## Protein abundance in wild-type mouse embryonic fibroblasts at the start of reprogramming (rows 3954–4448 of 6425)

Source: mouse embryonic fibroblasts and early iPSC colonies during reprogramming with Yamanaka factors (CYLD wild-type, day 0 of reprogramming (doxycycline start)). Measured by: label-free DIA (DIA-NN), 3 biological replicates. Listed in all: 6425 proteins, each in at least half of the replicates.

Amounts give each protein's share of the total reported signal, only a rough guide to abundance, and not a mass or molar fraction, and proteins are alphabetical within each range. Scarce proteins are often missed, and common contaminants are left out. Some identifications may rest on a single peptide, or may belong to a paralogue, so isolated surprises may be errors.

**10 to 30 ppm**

| Gene name | Name |
| --- | --- |
| 4930522L14Rik | Zinc finger protein 930 |
| Aasdhppt | L-aminoadipate-semialdehyde dehydrogenase-phosphopantetheinyl transferase |
| Aatf | Protein AATF |
| Adgrv1/Ppl | Adhesion G-protein coupled receptor V1 |
| Ago1 | Protein argonaute-1 |
| Aifm2 | Ferroptosis suppressor protein 1 |
| Akr1b10 | Aldo-keto reductase family 1, member B10 (aldose reductase) |
| Aldh5a1 | Succinate-semialdehyde dehydrogenase, mitochondrial |
| Anapc2 | Anaphase-promoting complex subunit 2 |
| Ank3 | Ankyrin-3 |
| Ankle2 | Ankyrin repeat and LEM domain-containing protein 2 |
| Ankrd13a | Ankyrin repeat domain-containing protein 13A |
| Ankrd52 | Serine/threonine-protein phosphatase 6 regulatory ankyrin repeat subunit C |
| Anks1a | Ankyrin repeat and SAM domain-containing protein 1A |
| Ap1s1 | AP-1 complex subunit sigma-1A |
| Araf | Serine/threonine-protein kinase A-Raf |
| Arf5 | ADP-ribosylation factor 5 |
| Arhgef6/Arhgef7 | Rho guanine nucleotide exchange factor 6 |
| Armc1 | Armadillo repeat-containing protein 1 |
| Armc6 | Armadillo repeat-containing protein 6 |
| Armt1 | Damage-control phosphatase ARMT1 |
| Ascc2 | Activating signal cointegrator 1 complex subunit 2 |
| Atf1 | Cyclic AMP-dependent transcription factor ATF-1 |
| Atp13a3 | Polyamine-transporting ATPase 13A3 |
| Atp2b4 | Plasma membrane calcium-transporting ATPase 4 |
| Atp6v0a2 | V-type proton ATPase 116 kDa subunit a 2 |
| Atrn | Attractin |
| AU041133 | Expressed sequence AU041133 |
| Aurkb | Aurora kinase B |
| B3glct | Beta-1,3-glucosyltransferase |
| Bace1 | Beta-secretase 1 |
| Bag5 | BAG family molecular chaperone regulator 5 |
| Bcas3 | BCAS3 microtubule associated cell migration factor |
| Bckdk | Branched-chain alpha-ketoacid dehydrogenase kinase |
| Bcl2l1 | Bcl-2-like protein 1 |
| Bcl7c | B-cell CLL/lymphoma 7 protein family member C |
| Bcorl1 | BCL-6 corepressor-like protein 1 |
| Bcs1l | Mitochondrial chaperone BCS1 |
| Becn1 | Beclin-1 |
| Bltp3b | Bridge-like lipid transfer protein family member 3B |
| Bptf | Bromodomain PHD finger transcription factor |
| Brd2 | Bromodomain-containing protein 2 |
| Ca13 | Carbonic anhydrase 13 |
| Cab39/Cab39l | Calcium-binding protein 39 |
| Camkk1 | Calcium/calmodulin-dependent protein kinase kinase 1 |
| Camlg | Guided entry of tail-anchored proteins factor CAMLG |
| Cand2 | Cullin-associated NEDD8-dissociated protein 2 |
| Capn6 | Calpain-6 |
| Carnmt1 | Carnosine N-methyltransferase |
| Cbll1 | E3 ubiquitin-protein ligase Hakai |
| Ccdc12 | Coiled-coil domain-containing protein 12 |
| Ccdc174 | Coiled-coil domain-containing protein 174 |
| Ccdc59 | Thyroid transcription factor 1-associated protein 26 |
| Ccnh | Cyclin-H |
| Ccnl1 | Cyclin-L1 |
| Ccny | Cyclin-Y |
| Cdc34 | Ubiquitin-conjugating enzyme E2 R1 |
| Cdca2 | Cell division cycle-associated protein 2 |
| Cdh3 | Cadherin-3 |
| Cdk5rap3 | CDK5 regulatory subunit-associated protein 3 |
| Chkb | Choline/ethanolamine kinase |
| Chm | Rab proteins geranylgeranyltransferase component A 1 |
| Chmp1a | Charged multivesicular body protein 1a |
| Chmp6 | Charged multivesicular body protein 6 |
| Chp1 | Calcineurin B homologous protein 1 |
| Chst14 | Carbohydrate sulfotransferase 14 |
| Cit | Citron Rho-interacting kinase |
| Ckm/Ckb | Creatine kinase M-type |
| Clcn3/Clcn4/Clcn5 | H(+)/Cl(-) exchange transporter 3 |
| Clcn5 | H(+)/Cl(-) exchange transporter 5 |
| Clpb | Mitochondrial disaggregase |
| Coasy | Bifunctional coenzyme A synthase |
| Cog4 | Conserved oligomeric Golgi complex subunit 4 |
| Cog8 | Conserved oligomeric Golgi complex subunit 8 |
| Col11a1 | Collagen alpha-1(XI) chain |
| Col16a1 | Collagen alpha-1(XVI) chain |
| Coq5 | 2-methoxy-6-polyprenyl-1,4-benzoquinol methylase, mitochondrial |
| Cox7c | Cytochrome c oxidase subunit 7C, mitochondrial |
| Csk | Tyrosine-protein kinase CSK |
| Cstf1 | Cleavage stimulation factor subunit 1 |
| Cul5 | Cullin-5 |
| Cwc25 | Pre-mRNA-splicing factor CWC25 homolog |
| Cyb5r4 | Cytochrome b5 reductase 4 |
| Cyp1b1 | Cytochrome P450 1B1 |
| Cyth2 | Cytohesin-2 |
| Cyth3 | Cytohesin-3 |
| D8Ertd738e | Leydig cell tumor 10 kDa protein homolog |
| Dctn5 | Dynactin subunit 5 |
| Dda1 | DET1- and DDB1-associated protein 1 |
| Ddrgk1 | DDRGK domain-containing protein 1 |
| Decr2 | Peroxisomal 2,4-dienoyl-CoA reductase [(3E)-enoyl-CoA-producing] |
| Dennd10 | DENN domain-containing protein 10 |
| Dera | Deoxyribose-phosphate aldolase |
| Dhrs13 | Dehydrogenase/reductase SDR family member 13 |
| Dhx33 | ATP-dependent RNA helicase DHX33 |
| Diaph3 | Protein diaphanous homolog 3 |
| Dlc1 | Rho GTPase-activating protein 7 |
| Dlk1 | Protein delta homolog 1 |
| Dnajb6 | DnaJ homolog subfamily B member 6 |
| Dnttip1 | Deoxynucleotidyltransferase terminal-interacting protein 1 |
| Dph2 | 2-(3-amino-3-carboxypropyl)histidine synthase subunit 2 |
| Dtd1 | D-aminoacyl-tRNA deacylase 1 |
| Dus2 | tRNA-dihydrouridine(20) synthase [NAD(P)+]-like |
| Egfr | Epidermal growth factor receptor |
| Eif2ak2 | Interferon-induced, double-stranded RNA-activated protein kinase |
| Eif2ak3 | Eukaryotic translation initiation factor 2-alpha kinase 3 |
| Eif4e2 | Eukaryotic translation initiation factor 4E type 2 |
| Eif4enif1 | Eukaryotic translation initiation factor 4E transporter |
| Elp2 | Elongator complex protein 2 |
| Emilin2 | EMILIN-2 |
| Enpp5 | Ectonucleotide pyrophosphatase/phosphodiesterase family member 5 |
| Epn2 | Epsin-2 |
| Etv6 | Transcription factor ETV6 |
| Exoc3 | Exocyst complex component 3 |
| Exosc1 | Exosome complex component CSL4 |
| Exosc4 | Exosome complex component RRP41 |
| Ezh2 | Histone-lysine N-methyltransferase EZH2 |
| Fabp3 | Fatty acid-binding protein, heart |
| Fam50b/Fam50a | Protein FAM50B |
| Fam91a1 | Protein FAM91A1 |
| Fars2 | Phenylalanine--tRNA ligase, mitochondrial |
| Fastkd5 | FAST kinase domain-containing protein 5, mitochondrial |
| Fcho2 | F-BAR domain only protein 2 |
| Fer | Tyrosine-protein kinase Fer |
| Fkbp11 | Peptidyl-prolyl cis-trans isomerase FKBP11 |
| Flad1 | FAD synthase |
| Fnbp1 | Formin-binding protein 1 |
| Fosl2 | Fos-related antigen 2 |
| Foxp1 | Forkhead box protein P1 |
| Furin | Furin |
| Fut11 | GDP-fucose protein O-fucosyltransferase 4 |
| Fxyd5 | FXYD domain-containing ion transport regulator 5 |
| Fyco1 | FYVE and coiled-coil domain-containing protein 1 |
| Gabarapl2 | Gamma-aminobutyric acid receptor-associated protein-like 2 |
| Gabpa | GA-binding protein alpha chain |
| Galk2 | N-acetylgalactosamine kinase |
| Gemin7 | Gem-associated protein 7 |
| Get4 | Golgi to ER traffic protein 4 homolog |
| Gfpt2 | Glutamine--fructose-6-phosphate aminotransferase [isomerizing] 2 |
| Gga1 | ADP-ribosylation factor-binding protein GGA1 |
| Gga2 | ADP-ribosylation factor-binding protein GGA2 |
| Gkap1 | G kinase-anchoring protein 1 |
| Glrx2 | Glutaredoxin-2, mitochondrial |
| Glyr1 | Cytokine-like nuclear factor N-PAC |
| Gnl3l | Guanine nucleotide-binding protein-like 3-like protein |
| Gnpat | Dihydroxyacetone phosphate acyltransferase |
| Gnpda2 | Glucosamine-6-phosphate deaminase 2 |
| Gpalpp1 | GPALPP motifs-containing protein 1 |
| Gpat4 | Glycerol-3-phosphate acyltransferase 4 |
| Gpr176 | G-protein coupled receptor 176 |
| Gpr180 | Integral membrane protein GPR180 |
| Gramd4 | GRAM domain-containing protein 4 |
| Grb14 | Growth factor receptor-bound protein 14 |
| Grk6 | G protein-coupled receptor kinase 6 |
| Gtf3c3 | General transcription factor IIIC, polypeptide 3 |
| Guf1 | Translation factor Guf1, mitochondrial |
| H2-L | H-2 class I histocompatibility antigen, L-D alpha chain |
| Hacd2 | Very-long-chain (3R)-3-hydroxyacyl-CoA dehydratase 2 |
| Haus6 | HAUS augmin-like complex, subunit 6 |
| Hdac3 | Histone deacetylase 3 |
| Hdac6 | Protein deacetylase HDAC6 |
| Hdgfl3 | Hepatoma-derived growth factor-related protein 3 |
| Heatr6 | HEAT repeat-containing protein 6 |
| Hectd4 | HECT domain E3 ubiquitin protein ligase 4 |
| Helz2 | 3'-5' exoribonuclease HELZ2 |
| Herc2 | E3 ubiquitin-protein ligase HERC2 |
| Hip1r | Huntingtin-interacting protein 1-related protein |
| Hmgcr | 3-hydroxy-3-methylglutaryl-coenzyme A reductase |
| Hmgn5 | High mobility group nucleosome-binding domain-containing protein 5 |
| Hook2 | Protein Hook homolog 2 |
| Htatip2 | Protein HTATIP2 |
| Htra1 | Serine protease HTRA1 |
| Ifi30 | Gamma-interferon-inducible lysosomal thiol reductase |
| Ifrd1 | Interferon-related developmental regulator 1 |
| Igf2 | Insulin-like growth factor 2 |
| Il1rap | Interleukin-1 receptor accessory protein |
| Insr | Insulin receptor |
| Ipo11 | Importin-11 |
| Ireb2 | Iron-responsive element-binding protein 2 |
| Itprid2 | Protein ITPRID2 |
| Jagn1 | Protein jagunal homolog 1 |
| Jam3 | Junctional adhesion molecule C |
| Jmjd6 | Bifunctional arginine demethylase and lysyl-hydroxylase JMJD6 |
| Jph2 | Junctophilin-2 |
| Jun/Junb/Jund | Transcription factor Jun |
| Kat7 | Histone acetyltransferase KAT7 |
| Kctd10 | BTB/POZ domain-containing adapter for CUL3-mediated RhoA degradation protein 3 |
| Kctd17 | Potassium channel tetramerisation domain-containing 17 |
| Khdrbs3 | KH domain-containing, RNA-binding, signal transduction-associated protein 3 |
| Kiaa2013 | Uncharacterized protein KIAA2013 |
| Kidins220 | Kinase D-interacting substrate 220 |
| Kif22 | Kinesin-like protein KIF22 |
| Kif23 | Kinesin-like protein KIF23 |
| Kif3b | Kinesin-like protein KIF3B |
| Kifc3 | Kinesin-like protein KIFC3 |
| Kti12 | Protein KTI12 homolog |
| Lancl1 | Glutathione S-transferase LANCL1 |
| Ldah | Lipid droplet-associated hydrolase |
| Leng8 | Leukocyte receptor cluster member 8 homolog |
| Lpcat1 | Lysophosphatidylcholine acyltransferase 1 |
| Lrp2 | Low-density lipoprotein receptor-related protein 2 |
| LRWD1 | Leucine-rich repeat and WD repeat-containing protein 1 |
| Ltbp3 | Latent-transforming growth factor beta-binding protein 3 |
| Ly6c1 | Lymphocyte antigen 6C1 |
| Lyplal1 | Lysophospholipase-like protein 1 |
| Lyrm4 | LYR motif-containing protein 4 |
| Man1b1 | Endoplasmic reticulum mannosyl-oligosaccharide 1,2-alpha-mannosidase |
| Man2b1 | Lysosomal alpha-mannosidase |
| Max | Protein max |
| Mbtps2 | Membrane-bound transcription factor site-2 protease |
| Mcat | Malonyl-CoA-acyl carrier protein transacylase, mitochondrial |
| Mcts1 | Malignant T-cell-amplified sequence 1 |
| Med20 | Mediator of RNA polymerase II transcription subunit 20 |
| Mettl13 | eEF1A lysine and N-terminal methyltransferase |
| Mfn2 | Mitofusin-2 |
| Micos10 | MICOS complex subunit Mic10 |
| Micu2 | Calcium uptake protein 2, mitochondrial |
| Mideas | Mitotic deacetylase-associated SANT domain protein |
| Mief1 | Mitochondrial dynamics protein MID51 |
| Mindy1 | Ubiquitin carboxyl-terminal hydrolase MINDY-1 |
| Mink1 | Misshapen-like kinase 1 |
| Mlh1 | DNA mismatch repair protein Mlh1 |
| Mlycd | Malonyl-CoA decarboxylase, mitochondrial |
| Mms19 | MMS19 nucleotide excision repair protein homolog |
| Mob3a | MOB kinase activator 3A |
| Mocs1 | Molybdenum cofactor biosynthesis protein 1 |
| Mogs | Mannosyl-oligosaccharide glucosidase |
| Mon2 | Protein MON2 homolog |
| Morf4l2 | Mortality factor 4-like protein 2 |
| Mpdz | Multiple PDZ domain protein |
| Mrpl17 | Large ribosomal subunit protein bL17m |
| Mrpl18 | Large ribosomal subunit protein uL18m |
| Mrpl20 | Large ribosomal subunit protein bL20m |
| Mrpl28 | Large ribosomal subunit protein bL28m |
| Mrpl9 | Large ribosomal subunit protein bL9m |
| Mrps15 | Small ribosomal subunit protein uS15m |
| Mrps2 | Small ribosomal subunit protein uS2m |
| Mrtfb | Myocardin-related transcription factor B |
| Mtfr1 | Mitochondrial fission regulator 1 |
| Mtmr6 | Phosphatidylinositol-3,5-bisphosphate 3-phosphatase MTMR6 |
| Mtmr9 | Myotubularin-related protein 9 |
| Mtr | Methionine synthase |
| Mul1 | Mitochondrial ubiquitin ligase activator of NFKB 1 |
| Naa20 | N-alpha-acetyltransferase 20 |
| Nabp2 | SOSS complex subunit B1 |
| Nacc1 | Nucleus accumbens-associated protein 1 |
| Nagk | N-acetyl-D-glucosamine kinase |
| Ncapd3 | Condensin-2 complex subunit D3 |
| Nck2 | Cytoplasmic protein NCK2 |
| Ndel1 | Nuclear distribution protein nudE-like 1 |
| Ndufa13 | NADH dehydrogenase [ubiquinone] 1 alpha subcomplex subunit 13 |
| Ndufa3 | NADH dehydrogenase [ubiquinone] 1 alpha subcomplex subunit 3 |
| Ndufaf7 | Protein arginine methyltransferase NDUFAF7, mitochondrial |
| Ndufb1 | NADH dehydrogenase [ubiquinone] 1 beta subcomplex subunit 1 |
| Ndufb6 | NADH dehydrogenase [ubiquinone] 1 beta subcomplex subunit 6 |
| Nectin1 | Nectin-1 |
| Nemp1 | Nuclear envelope integral membrane protein 1 |
| Neo1 | Neogenin |
| Nf1 | Neurofibromin |
| Nfat5 | Nuclear factor of activated T-cells 5 |
| Nfia | Nuclear factor 1 A-type |
| Nfkb1 | Nuclear factor NF-kappa-B p105 subunit |
| Nid2 | Nidogen-2 |
| Nom1 | Nucleolar MIF4G domain-containing protein 1 |
| Nr2c2 | Nuclear receptor subfamily 2 group C member 2 |
| Nsd3 | Histone-lysine N-methyltransferase NSD3 |
| Nsrp1 | Nuclear speckle splicing regulatory protein 1 |
| Nsun5 | 28S rRNA (cytosine-C(5))-methyltransferase |
| Nt5c3a | Cytosolic 5'-nucleotidase 3A |
| Ntpcr | Cancer-related nucleoside-triphosphatase homolog |
| Nubp1 | Cytosolic Fe-S cluster assembly factor NUBP1 |
| Nubpl | Iron-sulfur cluster transfer protein NUBPL |
| Nudt19 | Acyl-coenzyme A diphosphatase NUDT19 |
| Nudt4 | Diphosphoinositol polyphosphate phosphohydrolase 2 |
| Nuf2 | Kinetochore protein Nuf2 |
| Ogfr | Opioid growth factor receptor |
| Orc4 | Origin recognition complex subunit 4 |
| Ormdl1/Ormdl2 | ORM1-like protein 1 |
| Otud6b | Deubiquitinase OTUD6B |
| Oxa1l | Mitochondrial inner membrane protein OXA1L |
| Oxnad1 | Oxidoreductase NAD-binding domain-containing protein 1 |
| Oxsm | 3-oxoacyl-[acyl-carrier-protein] synthase, mitochondrial |
| Pacsin3 | Protein kinase C and casein kinase II substrate protein 3 |
| Pals2 | Protein PALS2 |
| Paox | Peroxisomal N(1)-acetyl-spermine/spermidine oxidase |
| Papola | Poly(A) polymerase alpha |
| Parg | Poly(ADP-ribose) glycohydrolase |
| Parl | Presenilin-associated rhomboid-like protein, mitochondrial |
| Pbk | Lymphokine-activated killer T-cell-originated protein kinase |
| Pcdh7 | Protocadherin 7 |
| Pdcd2l | Programmed cell death protein 2-like |
| Pde12 | 2',5'-phosphodiesterase 12 |
| Pdf | Peptide deformylase, mitochondrial |
| Pdp1 | [Pyruvate dehydrogenase [acetyl-transferring]]-phosphatase 1, mitochondrial |
| Pdss1 | All trans-polyprenyl-diphosphate synthase PDSS1 |
| Pecr | Peroxisomal trans-2-enoyl-CoA reductase |
| Pef1 | Peflin |
| Pex26 | Peroxisome assembly protein 26 |
| Pgpep1 | Pyroglutamyl-peptidase 1 |
| Phpt1 | 14 kDa phosphohistidine phosphatase |
| Pi4ka | Phosphatidylinositol 4-kinase alpha |
| Pi4kb | Phosphatidylinositol 4-kinase beta |
| Pik3c3 | Phosphatidylinositol 3-kinase catalytic subunit type 3 |
| Pimreg | Protein PIMREG |
| Pip4k2a/Pip4k2b | Phosphatidylinositol 5-phosphate 4-kinase type-2 alpha |
| Pisd | Phosphatidylserine decarboxylase proenzyme, mitochondrial |
| Plekhf2 | Pleckstrin homology domain-containing family F member 2 |
| Plekhg5 | Pleckstrin homology domain-containing family G member 5 |
| Plin2 | Perilipin-2 |
| Plk1 | Serine/threonine-protein kinase PLK1 |
| Plxdc2 | Plexin domain-containing protein 2 |
| Polr1g | DNA-directed RNA polymerase I subunit RPA34 |
| Polr3b | DNA-directed RNA polymerase III subunit RPC2 |
| Polr3e | DNA-directed RNA polymerase III subunit RPC5 |
| Ppif | Peptidyl-prolyl cis-trans isomerase F, mitochondrial |
| Ppm1a | Protein phosphatase 1A |
| Ppm1f | Protein phosphatase 1F |
| Ppp1r14a | Protein phosphatase 1 regulatory subunit 14A |
| Ppp2r5c/Ppp2r5e/Ppp2r5b | Serine/threonine-protein phosphatase 2A 56 kDa regulatory subunit gamma isoform |
| Ppwd1 | Peptidylprolyl isomerase domain and WD repeat-containing protein 1 |
| Prim2 | DNA primase large subunit |
| Prp4k | Serine/threonine-protein kinase PRP4 homolog |
| Prr14 | Proline-rich protein 14 |
| Prune1 | Exopolyphosphatase PRUNE1 |
| Psmd10 | 26S proteasome non-ATPase regulatory subunit 10 |
| Ptdss2 | Phosphatidylserine synthase 2 |
| Ptpn21 | Tyrosine-protein phosphatase non-receptor type 21 |
| Ptprg | Receptor-type tyrosine-protein phosphatase gamma |
| Pycr1 | Pyrroline-5-carboxylate reductase 1, mitochondrial |
| Q3U6N9 | UPF0488 protein C8orf33 homolog |
| Q9CR55 | UPF0547 protein C16orf87 homolog |
| Qtrt1 | Queuine tRNA-ribosyltransferase catalytic subunit 1 |
| Qtrt2 | Queuine tRNA-ribosyltransferase accessory subunit 2 |
| Rab11fip1 | Rab11 family-interacting protein 1 |
| Rab3gap1 | Rab3 GTPase-activating protein catalytic subunit |
| Rabep1 | Rab GTPase-binding effector protein 1 |
| Rabggtb | Geranylgeranyl transferase type-2 subunit beta |
| Raf1 | RAF proto-oncogene serine/threonine-protein kinase |
| Ranbp10 | Ran-binding protein 10 |
| Ranbp9 | Ran-binding protein 9 |
| Rap2b | Ras-related protein Rap-2b |
| Rbbp5 | Retinoblastoma-binding protein 5 |
| Rbck1 | RanBP-type and C3HC4-type zinc finger-containing protein 1 |
| Rbfa | Putative ribosome-binding factor A, mitochondrial |
| Rbm42 | RNA-binding protein 42 |
| Rbp1 | Retinol-binding protein 1 |
| Rcc1l | RCC1-like G exchanging factor-like protein |
| Rdh14 | Retinol dehydrogenase 14 |
| Rfc2 | Replication factor C subunit 2 |
| Rhob | Rho-related GTP-binding protein RhoB |
| Rhot2 | Mitochondrial Rho GTPase 2 |
| Rida | 2-iminobutanoate/2-iminopropanoate deaminase |
| Rigi | Antiviral innate immune response receptor RIG-I |
| Rilpl1 | RILP-like protein 1 |
| Rimoc1 | RAB7A-interacting MON1-CCZ1 complex subunit 1 |
| Ring1 | E3 ubiquitin-protein ligase RING1 |
| Rint1 | RAD50-interacting protein 1 |
| Rmnd5a | E3 ubiquitin-protein ligase RMND5A |
| Rnf13 | E3 ubiquitin-protein ligase RNF13 |
| Rpp21 | Ribonuclease P protein subunit p21 |
| Rrn3 | RNA polymerase I-specific transcription initiation factor RRN3 |
| Sbno1 | Protein strawberry notch homolog 1 |
| Scyl3 | Protein-associating with the carboxyl-terminal domain of ezrin |
| Sec61a2 | Protein transport protein Sec61 subunit alpha isoform 2 |
| Selenon | Selenoprotein N |
| Selenoo | Protein adenylyltransferase SelO, mitochondrial |
| Serinc1 | Serine incorporator 1 |
| Serpinb1a | Leukocyte elastase inhibitor A |
| Serpinb2 | Plasminogen activator inhibitor 2, macrophage |
| Setd1a | Histone-lysine N-methyltransferase SETD1A |
| Setd3 | Actin-histidine N-methyltransferase |
| Sh3bp4 | SH3 domain-binding protein 4 |
| Shc4 | SHC-transforming protein 4 |
| She/Bud13 | SH2 domain-containing adapter protein E |
| Sil1 | Nucleotide exchange factor SIL1 |
| Sipa1 | Signal-induced proliferation-associated protein 1 |
| Slc25a22/Slc25a18 | Mitochondrial glutamate carrier 1 |
| Slc30a1 | Proton-coupled zinc antiporter SLC30A1 |
| Slc38a9 | Neutral amino acid transporter 9 |
| Slc4a7 | Sodium bicarbonate cotransporter 3 |
| Slc7a6os | Probable RNA polymerase II nuclear localization protein SLC7A6OS |
| Slit2 | Slit homolog 2 protein |
| Smad1/Smad5 | Mothers against decapentaplegic homolog 1 |
| Smad3 | Mothers against decapentaplegic homolog 3 |
| Smarcd1/Smarcd3 | SWI/SNF-related matrix-associated actin-dependent regulator of chromatin subfamily D member 1 |
| Smg5 | Nonsense-mediated mRNA decay factor SMG5 |
| Smg8 | Nonsense-mediated mRNA decay factor SMG8 |
| Smn1 | Survival motor neuron protein |
| Smpdl3a | Cyclic GMP-AMP phosphodiesterase SMPDL3A |
| Sms | Spermine synthase |
| Sncg | Gamma-synuclein |
| Snupn | Snurportin-1 |
| Snx1 | Sorting nexin-1 |
| Sp1 | Transcription factor Sp1 |
| Sp3 | Transcription factor Sp3 |
| Spg21 | Maspardin |
| Spin1 | Spindlin-1 |
| Spout1 | 28S rRNA (uridine-N(3))-methyltransferase |
| Spp1 | Osteopontin |
| Spty2d1 | Protein SPT2 homolog |
| Srfbp1 | Serum response factor-binding protein 1 |
| Srp9 | Signal recognition particle 9 kDa protein |
| St3gal6 | Type 2 lactosamine alpha-2,3-sialyltransferase |
| Stard3 | StAR-related lipid transfer protein 3 |
| Stau2 | Double-stranded RNA-binding protein Staufen homolog 2 |
| Sting1 | Stimulator of interferon genes protein |
| Stk39 | STE20/SPS1-related proline-alanine-rich protein kinase |
| Stom | Stomatin |
| Strip1 | Striatin-interacting protein 1 |
| Stx6 | Syntaxin-6 |
| Stxbp3 | Syntaxin-binding protein 3 |
| Sugp1 | SURP and G-patch domain-containing protein 1 |
| Supv3l1 | ATP-dependent RNA helicase SUPV3L1, mitochondrial |
| Surf2 | Surfeit locus protein 2 |
| Surf6 | Surfeit locus protein 6 |
| Syap1 | Synapse-associated protein 1 |
| Syf2 | Pre-mRNA-splicing factor SYF2 |
| Szrd1 | SUZ RNA-binding domain-containing |
| Taf9 | Transcription initiation factor TFIID subunit 9 |
| Taok3 | Serine/threonine-protein kinase TAO3 |
| Tasor | Protein TASOR |
| Tcf3 | Transcription factor E2-alpha |
| Thg1l | Probable tRNA(His) guanylyltransferase |
| Timm9 | Mitochondrial import inner membrane translocase subunit Tim9 |
| Tmbim6 | Bax inhibitor 1 |
| Tmem119 | Transmembrane protein 119 |
| Tmem126a | Transmembrane protein 126A |
| Tmem128 | Transmembrane protein 128 |
| Tmem184b | Transmembrane protein 184B |
| Tmem19 | Transmembrane protein 19 |
| Tmem259 | Membralin |
| Tmem59 | Transmembrane protein 59 |
| Tmem63b | Mechanosensitive cation channel TMEM63B |
| Tmem65 | Transmembrane protein 65 |
| Tmx4 | Thioredoxin-related transmembrane protein 4 |
| Tom1l1 | TOM1-like protein 1 |
| Tonsl | Tonsoku-like protein |
| Top1mt | DNA topoisomerase I, mitochondrial |
| Tp53bp2 | Apoptosis-stimulating of p53 protein 2 |
| Tpst2 | Protein-tyrosine sulfotransferase 2 |
| Tradd | Tumor necrosis factor receptor type 1-associated DEATH domain protein |
| Trappc8 | Trafficking protein particle complex 8 |
| Trim59 | Tripartite motif-containing protein 59 |
| Trmt1 | tRNA (guanine(26)-N(2))-dimethyltransferase |
| Trmt10a | tRNA methyltransferase 10 homolog A |
| Trrap | Transformation/transcription domain-associated protein |
| Tspan3 | Tetraspanin-3 |
| Tst | Thiosulfate sulfurtransferase |
| Ttc9c | Tetratricopeptide repeat protein 9C |
| Ttf2 | Transcription termination factor 2 |
| Tubgcp2 | Gamma-tubulin complex component 2 |
| Tut1 | Speckle targeted PIP5K1A-regulated poly(A) polymerase |
| Uaca | Uveal autoantigen with coiled-coil domains and ankyrin repeats |
| Ube2g1 | Ubiquitin-conjugating enzyme E2 G1 |
| Ube2j2 | Ubiquitin-conjugating enzyme E2 J2 |
| Ube2q2 | Ubiquitin-conjugating enzyme E2 Q2 |
| Ube4a | Ubiquitin conjugation factor E4 A |
| Ubiad1 | UbiA prenyltransferase domain-containing protein 1 |
| Ubr7 | Putative E3 ubiquitin-protein ligase UBR7 |
| Uchl3 | Ubiquitin carboxyl-terminal hydrolase isozyme L3 |
| Uggt2 | UDP-glucose glycoprotein glucosyltransferase 2 |
| Urb1 | Nucleolar pre-ribosomal-associated protein 1 |
| Urb2 | URB2 ribosome biogenesis 2 homolog (S. cerevisiae) |
| Usp24 | Ubiquitin carboxyl-terminal hydrolase 24 |
| Vac14 | Protein VAC14 homolog |
| Vipas39 | Spermatogenesis-defective protein 39 homolog |
| Vps33a | Vacuolar protein sorting-associated protein 33A |
| Vps37a | Vacuolar protein sorting-associated protein 37A |
| Vps4a | Vacuolar protein sorting-associated protein 4A |
| Wasf1 | Actin-binding protein WASF1 |
| Washc1 | WASH complex subunit 1 |
| Washc4 | WASH complex subunit 4 |
| Wasl | Actin nucleation-promoting factor WASL |
| Wdr4 | tRNA (guanine-N(7)-)-methyltransferase non-catalytic subunit WDR4 |
| Wdr48 | WD repeat-containing protein 48 |
| Wdr53 | WD repeat-containing protein 53 |
| Wipi1 | WD repeat domain phosphoinositide-interacting protein 1 |
| Wrnip1 | ATPase WRNIP1 |
| Ypel5 | Protein yippee-like 5 |
| Yy1 | Transcriptional repressor protein YY1 |
| Zbtb11 | Zinc finger and BTB domain-containing protein 11 |
| Zcchc24 | Zinc finger CCHC domain-containing protein 24 |
| Zcchc9 | Zinc finger CCHC domain-containing protein 9 |
| Zdhhc21 | Palmitoyltransferase ZDHHC21 |
| Zfp512b | Zinc finger protein 512B |
| Zmat3 | Zinc finger matrin-type protein 3 |
| Zmiz1 | Zinc finger MIZ domain-containing protein 1 |
| Znf24 | Zinc finger protein 24 |
| Znf280c | Zinc finger protein 280C |
| Znf385a | Zinc finger protein 385A |
| Znf598 | E3 ubiquitin-protein ligase ZNF598 |
| Znf609 | Zinc finger protein 609 |
| Znf771 | Zinc finger protein 771 |
| Znhit3 | Zinc finger HIT domain-containing protein 3 |
| Zscan21/Zfp62 | Zinc finger and SCAN domain-containing protein 21 |